Danio rerio intelectin 3 (itln3)

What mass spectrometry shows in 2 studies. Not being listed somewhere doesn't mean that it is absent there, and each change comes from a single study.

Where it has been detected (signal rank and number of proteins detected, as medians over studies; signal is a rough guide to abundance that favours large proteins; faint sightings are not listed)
- atrium | #500 of 5300 (1 study)
- ventricle | #820 of 5000 (1 study)
- eye | #1200 of 2700 (1 study)